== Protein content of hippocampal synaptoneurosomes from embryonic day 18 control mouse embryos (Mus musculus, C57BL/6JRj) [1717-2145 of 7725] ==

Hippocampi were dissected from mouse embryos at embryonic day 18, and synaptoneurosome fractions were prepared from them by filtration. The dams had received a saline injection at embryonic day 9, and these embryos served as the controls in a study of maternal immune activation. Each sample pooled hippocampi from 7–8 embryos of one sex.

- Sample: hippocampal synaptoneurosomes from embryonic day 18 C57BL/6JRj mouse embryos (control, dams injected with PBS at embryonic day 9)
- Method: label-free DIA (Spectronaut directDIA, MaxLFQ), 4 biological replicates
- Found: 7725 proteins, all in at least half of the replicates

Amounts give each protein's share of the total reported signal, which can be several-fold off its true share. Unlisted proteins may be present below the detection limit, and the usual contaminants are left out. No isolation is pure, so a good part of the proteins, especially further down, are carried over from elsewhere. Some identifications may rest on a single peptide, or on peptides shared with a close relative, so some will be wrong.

Rank,Gene name,Share (ppm),Annotated in
1717,Atp6v1d,82,membrane and cytoplasmic vesicle
1718,Ptcd3,82,mitochondrion
1719,Tspan6,82,membrane
1720,Cdh11,82,cell membrane
1721,Jagn1,82,endoplasmic reticulum
1722,Fut8,82,Golgi
1723,Rpusd4,82,mitochondrion and nucleus
1724,Pkp4,82,cell junction and desmosome
1725,Epm2aip1,82,endoplasmic reticulum
1726,Pacs1,82,Golgi
1727,Cox14,82,mitochondrion
1728,Slc1a3,82,cell membrane
1729,Rbm39,82,nucleus
1730,Hars1,81,cytoplasm
1731,Rheb,81,endomembrane system and lysosome
1732,Mrpl40,81,mitochondrion
1733,Fmr1,81,cytoplasm and cytoplasmic ribonucleoprotein granule
1734,Tomm34,81,cytoplasm and mitochondrion
1735,Mpp2,81,cell projection and dendrite
1736,Tbrg4,81,mitochondrion
1737,Cdc5l,81,nucleus and cytoplasm
1738,Ppp3r1,81,cytoplasm and cytosol
1739,Plcb1,81,nucleus and cytoplasm
1740,Frrs1l,81,cell membrane and synapse
1741,Akr7a2,80,mitochondrion and Golgi
1742,Cyria,80,membrane
1743,Cacfd1,80,cell membrane and vesicle
1744,Nptxr,80,membrane
1745,Mia2,80,endoplasmic reticulum
1746,Map2k1,80,cytoplasm and cytoskeleton
1747,Ptbp1,80,nucleus
1748,Cpne3,80,nucleus and cytoplasm
1749,Rlbp1,80,cytoplasm
1750,Wdr47,80,cytoplasm and cytoskeleton
1751,Gart,80,
1752,Slc12a7,80,cell membrane
1753,Timm10b,80,mitochondrion
1754,Hs2st1,80,Golgi
1755,Sestd1,80,
1756,Mpzl1,80,membrane
1757,Edil3,80,secreted
1758,Coa6,80,mitochondrion
1759,Dtna,80,cytoplasm and synapse
1760,Agpat4,80,endoplasmic reticulum
1761,Sigmar1,80,nucleus and cytoplasmic vesicle
1762,Dars2,79,mitochondrion
1763,Aph1a,79,endoplasmic reticulum and Golgi
1764,Akr1a1,79,cytoplasm and cytosol
1765,Csnk1d,79,cytoplasm and nucleus
1766,Eci1,79,mitochondrion
1767,Atp6v1e1,79,apical cell membrane and cytoplasmic vesicle
1768,Ogt,79,cytoplasm and nucleus
1769,Brsk1,79,cytoplasm and nucleus
1770,Man1b1,79,endoplasmic reticulum
1771,Slc25a46,79,mitochondrion
1772,Ppp1r7,79,nucleus
1773,Sbf1,79,cytoplasm and perinuclear region
1774,Iap,79,
1775,Gk,79,mitochondrion and nucleus
1776,Rbmxl1,79,nucleus
1777,Nt5c3a,79,cytoplasm
1778,Lsm7,79,nucleus
1779,Trio,79,cytoplasm and cell projection
1780,Nell2,79,secreted
1781,Dnajc6,79,cytoplasmic vesicle and clathrin-coated vesicle
1782,Ppid,79,cytoplasm and nucleus
1783,Rap1b,79,cell membrane and cytoplasm
1784,Rbm3,79,nucleus and cytoplasm
1785,Ehd3,79,recycling endosome membrane and cell membrane
1786,Ndufa3,78,mitochondrion
1787,Fdps,78,cytoplasm
1788,Huwe1,78,cytoplasm and nucleus
1789,Kpna3,78,cytoplasm and nucleus
1790,Mrps35,78,mitochondrion
1791,Naxe,78,mitochondrion and secreted
1792,Tmem106b,78,late endosome membrane and lysosome
1793,Psmd5,78,
1794,Srpk2,78,cytoplasm and nucleus
1795,Vti1a,78,Golgi
1796,Ccdc88a,77,cell membrane and cytoplasm
1797,Vta1,77,cytoplasm and endosome membrane
1798,Sdc3,77,cell membrane
1799,Slc29a1,77,basolateral cell membrane and apical cell membrane
1800,Ier3ip1,77,endoplasmic reticulum
1801,Pde10a,77,cytoplasm and cytosol
1802,Cntnap4,77,presynaptic cell membrane
1803,Srm,77,
1804,Lima1,77,cytoplasm and cell junction
1805,Lix1l,77,
1806,Dnajc10,77,endoplasmic reticulum
1807,Psmd12,77,
1808,Cars1,77,cytoplasm
1809,Lsm14a,77,cytoplasm and p-body
1810,Fnbp1l,77,cytoplasm and cytoskeleton
1811,Ttll12,77,cytoplasm and midbody
1812,Bub3,76,nucleus and chromosome
1813,Calb2,76,synapse and cell projection
1814,Ube2d1,76,cytoplasm
1815,Gpx1,76,cytoplasm and mitochondrion
1816,Esd,76,cytoplasm and cytoplasmic vesicle
1817,Psmd4,76,
1818,Slc9a6,76,endosome membrane and recycling endosome membrane
1819,Tmem165,76,Golgi
1820,B3galt6,76,Golgi
1821,Timm21,76,mitochondrion
1822,Maged1,76,nucleus and cytoplasm
1823,Psd,76,cell membrane and cell projection
1824,Cirbp,76,nucleus and nucleoplasm
1825,Mtss2,76,cytoplasm and cell projection
1826,Nectin1,76,cell membrane and cell junction
1827,Nnat,76,
1828,Camk2a,76,cytoplasm and synapse
1829,Ahcy,76,cytoplasm and melanosome
1830,Paip1,76,cytoplasm
1831,Tubg1,75,cytoplasm and cytoskeleton
1832,Grin1,75,cell membrane and postsynaptic cell membrane
1833,Tnpo1,75,cytoplasm and nucleus
1834,Nudt10/Nudt11,75,cytoplasm
1835,Alg5,75,endoplasmic reticulum
1836,Sh3glb1,75,cytoplasm and Golgi
1837,Cdv3,75,cytoplasm
1838,Abcf1,75,cytoplasm and nucleus
1839,Nit1,75,mitochondrion and cytoplasm
1840,Mgst1,75,endoplasmic reticulum and mitochondrion
1841,Pi4k2a,75,Golgi and membrane raft
1842,Pex14,75,peroxisome
1843,Vps16,75,late endosome membrane and lysosome
1844,Svop,75,cytoplasmic vesicle and secretory vesicle
1845,Gcdh,75,mitochondrion
1846,Cacna2d3,75,membrane
1847,Maob,75,mitochondrion
1848,Tmem245,74,membrane
1849,Rab33a,74,cell membrane
1850,Acsl5,74,mitochondrion and endoplasmic reticulum
1851,Gabra1,74,postsynaptic cell membrane and cell membrane
1852,Wbp2,74,cytoplasm and nucleus
1853,Cnnm3,74,cell membrane
1854,C9orf72,74,nucleus and cytoplasm
1855,Sel1l,74,endoplasmic reticulum
1856,Cnot3,74,nucleus and cytoplasm
1857,Ppp1r18,74,cytoplasm and cytoskeleton
1858,Pnoc,74,secreted
1859,Gpc6,74,cell membrane and secreted
1860,Tph1,74,
1861,Hint2,74,mitochondrion
1862,Myorg,74,nucleus and endoplasmic reticulum
1863,Sparc,74,secreted and extracellular space
1864,Fzd1,74,cell membrane
1865,Trnt1,74,mitochondrion and cytoplasm
1866,Cmpk1,74,nucleus and cytoplasm
1867,Jakmip1,74,cytoplasm and cytoskeleton
1868,Vac14,74,endosome membrane and microsome membrane
1869,Ptbp2,74,nucleus
1870,Apoh,74,secreted
1871,Mtif2,74,mitochondrion
1872,Drg2,74,nucleus and cytoplasm
1873,Suclg2,73,mitochondrion
1874,RO60,73,cytoplasm
1875,Gabbr1,73,cell membrane and postsynaptic cell membrane
1876,Csnk2a2,73,nucleus and cytoplasm
1877,Abhd16a,73,membrane
1878,Hacd2,73,endoplasmic reticulum
1879,Micos13,73,mitochondrion
1880,Syn2,73,synapse
1881,Stxbp6,73,cytoplasm and membrane
1882,Aco1,73,cytoplasm and cytosol
1883,Clcn6,73,late endosome membrane
1884,Chmp4b,73,cytoplasm and cytosol
1885,Mrpl46,73,mitochondrion
1886,Lsm14b,73,cytoplasm and cytoplasmic ribonucleoprotein granule
1887,Pspc1,73,nucleus and nucleolus
1888,Rab1b,73,cytoplasm and membrane
1889,Rtn4r,73,cell membrane and membrane raft
1890,Fkbp10,73,endoplasmic reticulum
1891,Ptpra,73,cell membrane and cell junction
1892,Cisd2,73,endoplasmic reticulum and mitochondrion
1893,Mrps9,73,mitochondrion
1894,Bad,72,mitochondrion and cytoplasm
1895,Lrrc57,72,membrane
1896,Acsl4,72,mitochondrion and peroxisome
1897,Tex264,72,endoplasmic reticulum and cytoplasmic vesicle
1898,Aldh3a2,72,membrane and microsome membrane
1899,Capn2,72,cytoplasm and cell membrane
1900,Ap3d1,72,cytoplasm and Golgi
1901,Cd9,72,cell membrane and membrane
1902,Pafah1b2,72,cytoplasm
1903,Nck2,72,cytoplasm and endoplasmic reticulum
1904,Mydgf,72,secreted and endoplasmic reticulum
1905,Mipep,72,mitochondrion
1906,Csnk1a1,72,cytoplasm and cytoskeleton
1907,Slc39a3,72,cell membrane and apical cell membrane
1908,Sort1,72,Golgi and endosome membrane
1909,Flnb,71,cytoplasm and cell cortex
1910,Mrps18b,71,mitochondrion
1911,Tmem223,71,mitochondrion
1912,Hdac1,71,nucleus
1913,Prpsap2,71,
1914,C2cd2l,71,endoplasmic reticulum and cell membrane
1915,Pigt,71,endoplasmic reticulum
1916,Rhof,71,cell membrane and cytoplasm
1917,Tmem254,71,membrane
1918,Pgm2,71,cytoplasm and cytosol
1919,Carm1,71,nucleus and cytoplasm
1920,Chmp2a,71,late endosome membrane and cytoplasm
1921,Tfip11,71,cytoplasm and nucleus
1922,Arhgap21,71,Golgi and cell junction
1923,Ubap2l,71,nucleus and chromosome
1924,Znrf2,71,endosome membrane and lysosome
1925,Epha3,71,cell membrane and secreted
1926,Rp2,71,cell membrane and cell projection
1927,Numa1,71,nucleus and nucleoplasm
1928,Mien1,71,cytoplasm and cytosol
1929,Fam98b,71,nucleus and cytoplasm
1930,Eml4,70,cytoplasm and cytoskeleton
1931,Ndufaf4,70,mitochondrion and membrane
1932,Ube2o,70,cytoplasm and nucleus
1933,Rundc3a,70,
1934,Gns,70,lysosome
1935,Snrpd2,70,cytoplasm and cytosol
1936,Wdr37,70,cytoplasm and nucleus
1937,Far1,70,peroxisome
1938,Surf4,70,endoplasmic reticulum and Golgi
1939,Tardbp,70,nucleus and cytoplasm
1940,Luc7l2,70,nucleus and nucleoplasm
1941,Clcn4,70,early endosome membrane and late endosome membrane
1942,Pi4ka,70,cytoplasm and cell membrane
1943,Acsl1,70,mitochondrion and peroxisome
1944,Mrps31,70,mitochondrion
1945,Gnb4,70,
1946,Vezt,70,cell membrane and cell projection
1947,Smc3,70,nucleus and chromosome
1948,Sorbs2,70,cytoplasm and perinuclear region
1949,Pdcd10,70,cytoplasm and Golgi
1950,Cnot10,70,cytoplasm and nucleus
1951,Fam20b,70,Golgi
1952,Sez6,70,cell membrane and cell projection
1953,Slc25a16,70,mitochondrion
1954,Dchs1,70,cell membrane
1955,Rasa3,70,
1956,Selenok,70,endoplasmic reticulum and cell membrane
1957,Strap,69,cytoplasm and nucleus
1958,Rbbp4,69,nucleus and chromosome
1959,Oxsr1,69,cytoplasm
1960,Hras,69,cell membrane and Golgi
1961,Srpra,69,endoplasmic reticulum
1962,Ralb,69,cell membrane and midbody
1963,Dlgap4,69,membrane
1964,Lclat1,69,endoplasmic reticulum
1965,Jup,69,cell junction and adherens junction
1966,Exoc5,69,cytoplasm and midbody
1967,Ethe1,69,cytoplasm and nucleus
1968,Timm8a1,69,mitochondrion
1969,Mrps11,69,mitochondrion
1970,Sh3bgrl,69,cytoplasm and cytosol
1971,Gramd1b,69,endoplasmic reticulum and cell membrane
1972,Prep,69,cytoplasm
1973,Ablim1,69,cytoplasm and cytoskeleton
1974,Ccny,68,cell membrane
1975,Ank3,68,cytoplasm and cytoskeleton
1976,Acbd3,68,Golgi and mitochondrion
1977,Mrpl3,68,mitochondrion
1978,Kif1a,68,cytoplasm and cytoskeleton
1979,Gpt2,68,
1980,Pdzd8,68,endoplasmic reticulum
1981,Txndc5,68,endoplasmic reticulum
1982,Diaph1,68,cell membrane and cell projection
1983,Usp7,68,nucleus and cytoplasm
1984,Efnb2,68,cell membrane and cell junction
1985,Gak,68,cytoplasm and perinuclear region
1986,Fzd2,68,membrane and cell membrane
1987,Rhog,68,cell membrane
1988,Wls,68,Golgi and cytoplasmic vesicle membrane
1989,Ociad2,68,endosome and mitochondrion
1990,Fam234b,68,membrane and Golgi
1991,Rab39b,68,cell membrane and cytoplasmic vesicle membrane
1992,Lamb1,68,secreted and extracellular space
1993,Stau1,68,cytoplasm and rough endoplasmic reticulum
1994,Kiaa0319l,68,cytoplasmic granule membrane and Golgi
1995,Cybc1,68,endoplasmic reticulum
1996,Fsd1,68,cytoplasm and cytoskeleton
1997,Gtf3c5,68,nucleus
1998,Fbxo41,67,
1999,Mrpl27,67,mitochondrion
2000,Ppa2,67,mitochondrion
2001,Polg,67,mitochondrion
2002,Emc7,67,endoplasmic reticulum
2003,Gpd1l,67,cytoplasm
2004,Prex1,67,cytoplasm and cytosol
2005,Usp14,67,cytoplasm and cell membrane
2006,Thap11,67,nucleus and cytoplasm
2007,Cemip2,67,cell membrane
2008,Map7d1,67,cytoplasm and cytoskeleton
2009,Gramd1a,67,endoplasmic reticulum and cell membrane
2010,Hax1,67,mitochondrion and endoplasmic reticulum
2011,Eif5b,67,cytoplasm
2012,Vps11,67,late endosome membrane and lysosome
2013,Dcun1d3,67,cell membrane and cytoplasm
2014,Abcb6,67,cell membrane and mitochondrion
2015,Vps33a,67,cytoplasmic vesicle and late endosome membrane
2016,Ptdss2,67,endoplasmic reticulum and membrane
2017,Galnt1,66,Golgi and secreted
2018,Pcyox1l,66,secreted
2019,Meak7,66,membrane and cytoplasm
2020,Rab3b,66,cell membrane and Golgi
2021,Larp1,66,cytoplasm and cytoplasmic granule
2022,Xpo1,66,cytoplasm and nucleus
2023,Slc11a2,66,Golgi and early endosome membrane
2024,Kcnd3,66,cell membrane and sarcolemma
2025,Cystm1,66,membrane
2026,Slc6a6,66,cell membrane
2027,Clcc1,66,endoplasmic reticulum
2028,Rab8a,66,cell membrane and Golgi
2029,Gapvd1,66,membrane and endosome
2030,Gosr2,66,Golgi and endoplasmic reticulum
2031,Cacnb3,66,cytoplasm
2032,Kit,66,cell membrane and cytoplasm
2033,Vps18,66,late endosome membrane and lysosome
2034,Prkce,66,cytoplasm and cytoskeleton
2035,Prrc2c,65,cytoplasm and stress granule
2036,Ehd1,65,recycling endosome membrane and early endosome membrane
2037,Mrpl23,65,mitochondrion
2038,Nkain1,65,cell membrane
2039,Prrc2a,65,cytoplasm and nucleus
2040,Serpini1,65,secreted and cytoplasmic vesicle
2041,Numbl,65,cytoplasm
2042,Mtpap,65,cytoplasm and mitochondrion
2043,Hip1r,65,cytoplasm and perinuclear region
2044,Ap1s2,65,Golgi and cytoplasmic vesicle membrane
2045,Cnih3,65,postsynaptic cell membrane
2046,Gpaa1,65,endoplasmic reticulum
2047,Khdrbs1,65,nucleus and cytoplasm
2048,Acvr1,65,membrane
2049,Psd2,65,cell membrane and cell projection
2050,Vps37b,65,late endosome membrane
2051,Rab30,65,membrane and Golgi
2052,Gpam,65,mitochondrion
2053,Xpnpep3,65,mitochondrion and cytoplasm
2054,Nrdc,65,mitochondrion and cell projection
2055,Pcsk1n,65,secreted and Golgi
2056,Casp3,65,cytoplasm
2057,Vat1l,65,
2058,Zc3h15,64,cytoplasm and nucleus
2059,Ptgr3,64,peroxisome
2060,Exoc7,64,cytoplasm and cytosol
2061,B3gat3,64,Golgi
2062,Llgl1,64,early endosome membrane and Golgi
2063,Exoc1,64,midbody and midbody ring
2064,Gtf3c4,64,nucleus
2065,Fam131b,64,
2066,Acp1,64,cytoplasm
2067,Sorcs2,64,cell membrane and cell projection
2068,Fdx2,64,mitochondrion
2069,Etf1,64,cytoplasm
2070,Snx18,64,endomembrane system and endosome membrane
2071,Nploc4,64,cytoplasm and cytosol
2072,Pbxip1,64,cytoplasm and cytoskeleton
2073,Ptp4a2,64,cell membrane and early endosome
2074,Agap1,64,cytoplasm
2075,Tomm22,64,mitochondrion
2076,Spryd4,64,
2077,Celsr2,64,cell membrane
2078,Gorasp2,64,Golgi and endoplasmic reticulum
2079,Csnk1g3,64,cytoplasm
2080,Dnm1,64,cell membrane and membrane
2081,Dgke,64,membrane and cytoplasm
2082,Golm2,64,membrane
2083,Thsd7a,64,cell membrane and cell projection
2084,Yars2,64,mitochondrion
2085,Pdxp,64,cytoplasm and cytosol
2086,Acaa1b,63,peroxisome
2087,Rgs20,63,membrane and nucleus
2088,Abi1,63,cytoplasm and nucleus
2089,Tdrd3,63,cytoplasm and nucleus
2090,Tmed2,63,cytoplasmic vesicle membrane and cytoplasmic vesicle
2091,Specc1,63,nucleus and membrane
2092,Cdk5,63,nucleus and cytoplasm
2093,Slc4a8,63,cell membrane and apical cell membrane
2094,Anxa2,63,secreted and extracellular space
2095,Ppp1r21,63,early endosome
2096,Txnrd1,63,cytoplasm
2097,Eefsec,63,cytoplasm and nucleus
2098,Dhx9,63,nucleus and nucleoplasm
2099,Gtf3c1,63,nucleus
2100,Cacng8,63,cell membrane and postsynaptic density membrane
2101,Dapk1,63,
2102,Sorbs1,63,cell junction and adherens junction
2103,Rab3a,63,cytoplasm and cytosol
2104,P01671,63,
2105,Copz1,63,cytoplasm and Golgi
2106,Rab5b,63,cell membrane and early endosome membrane
2107,Acsf3,63,mitochondrion
2108,Afap1,63,cytoplasm and cytoskeleton
2109,Hook3,63,cytoplasm and cytoskeleton
2110,Lrrc40,63,
2111,Reep1,63,membrane and mitochondrion
2112,Tom1l2,63,
2113,Usp10,63,cytoplasm and nucleus
2114,Gdi1,62,cytoplasm and Golgi
2115,Psen1,62,endoplasmic reticulum and Golgi
2116,Hibch,62,mitochondrion
2117,Apc,62,cell junction and adherens junction
2118,Vgf,62,secreted and cytoplasmic vesicle
2119,Rdh11,62,endoplasmic reticulum
2120,Dcaf7,62,cytoplasm and nucleus
2121,Rmnd1,62,mitochondrion
2122,Grin2b,62,cell membrane and postsynaptic cell membrane
2123,Wdr7,62,
2124,Sema4c,62,postsynaptic density membrane and cytoplasmic vesicle
2125,Nars2,62,mitochondrion
2126,Smarcc2,62,nucleus
2127,Ncdn,62,cytoplasm and cytosol
2128,Atp6ap2,62,endoplasmic reticulum and lysosome
2129,Gmps,62,cytoplasm and cytosol
2130,Abhd17c,62,recycling endosome membrane and cell projection
2131,Ipo4,62,cytoplasm and nucleus
2132,Matr3,62,nucleus
2133,Dlg4,62,cell membrane and postsynaptic density
2134,Galc,62,lysosome
2135,Aldh9a1,62,cytoplasm and cytosol
2136,Rab4b,62,cell membrane and early endosome membrane
2137,Mapk8ip3,62,cytoplasm and Golgi
2138,Ubfd1,61,
2139,Rnft2,61,membrane
2140,Tmem19,61,membrane
2141,Srpk1,61,cytoplasm and nucleus
2142,Rnh1,61,cytoplasm and nucleus
2143,Naga,61,lysosome
2144,Mrps10,61,mitochondrion
2145,Hectd1,61,